PF3D7_0302900 Exportin-1, putative in Plasmodium falciparum

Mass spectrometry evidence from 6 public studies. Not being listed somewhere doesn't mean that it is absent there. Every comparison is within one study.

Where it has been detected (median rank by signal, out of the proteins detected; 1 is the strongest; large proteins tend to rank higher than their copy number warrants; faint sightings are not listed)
  cultured cells — no. 360 of 3800 (2 studies, 360 to 370)
  asexual blood stage (Plasmodium falciparum with Homo sapiens) — no. 530 of 5900 (1 study)
  stage V gametocytes — no. 560 of 2300 (1 study)
  gametocytes — no. 1200 of 4300 (1 study)
  cultured cells (Plasmodium falciparum with Homo sapiens) — no. 1300 of 2500 (1 study)

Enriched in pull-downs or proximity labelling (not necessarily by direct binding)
  probe 1590 pull-down vs DMSO control, in probe pull-downs from saponin-freed Plasmodium falciparum 3D7 blood-stage parasites: quantified only in probe 1590 (n=3)